# Actin-related protein 3 (ACTR3) in Macaca mulatta [H9FNE9]

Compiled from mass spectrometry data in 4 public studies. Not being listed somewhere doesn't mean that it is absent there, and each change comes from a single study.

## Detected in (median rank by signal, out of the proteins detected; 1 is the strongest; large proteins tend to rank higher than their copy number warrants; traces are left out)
- spleen | no. 100 of 6400 (1 study)
- thymus | no. 230 of 6800 (1 study)
- stomach | no. 260 of 6600 (1 study)
- lung | no. 260 of 6200 (1 study)
- aortic arch | no. 300 of 4800 (1 study)
- cecum | no. 350 of 6500 (1 study)
- duodenum | no. 340 of 5900 (1 study)
- carotid artery | no. 310 of 4500 (1 study)
- uterus | no. 350 of 4800 (1 study)
- ileocecum | no. 380 of 5300 (1 study)
- adrenal gland | no. 470 of 7100 (1 study)
- femoral artery | no. 330 of 3500 (1 study)
- fallopian tube | no. 460 of 6400 (1 study)
- hippocampus | no. 480 of 5800 (1 study)
- ovary | no. 460 of 4400 (1 study)
- facial skin | no. 410 of 3400 (1 study)
- femoral vein | no. 410 of 3300 (1 study)
- pituitary gland | no. 610 of 7200 (1 study)
- pancreas | no. 530 of 5300 (1 study)
- hypothalamus | no. 570 of 6100 (1 study)
- frontal pole | no. 620 of 6000 (1 study)
- supramarginal gyrus | no. 630 of 6200 (1 study)
- kidney | no. 640 of 5900 (1 study)
- superior temporal gyrus | no. 670 of 6000 (1 study)
- thyroid gland | no. 650 of 5000 (1 study)
- liver | no. 660 of 4900 (1 study)
- skin of back | no. 810 of 5300 (1 study)
- dorsolateral prefrontal cortex | no. 450 of 1100 (1 study)
- entorhinal cortex | no. 500 of 1300 (1 study)
- primary visual cortex | no. 560 of 1200 (1 study)
- heart | no. 1200 of 3300 (1 study)
- seminal plasma | no. 860 of 1600 (1 study)

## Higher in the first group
- gestation day 110 vs day 85, in albumin-depleted amniotic fluid from pregnant rhesus macaques: 1.4× (n=7)